## BP3223 (histidine kinase), Bordetella pertussis

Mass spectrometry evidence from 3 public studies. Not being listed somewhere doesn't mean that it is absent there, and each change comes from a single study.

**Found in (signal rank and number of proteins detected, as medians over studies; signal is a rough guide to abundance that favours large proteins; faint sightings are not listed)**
- cultured cells | rank 1100 of 1900 (2 studies, 580 to 1600)

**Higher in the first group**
- iron-depleted vs iron-replete medium, hfq mutant, in Bordetella pertussis Tohama I cultured in Steiner-Scholte medium: 2.6x (n=4)

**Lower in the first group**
- RisR (BP3222) deletion vs wild type, both under virulent non-modulating conditions, in Bordetella pertussis Tohama I cells grown in Stainer-Scholte medium: 2.4x (n=5)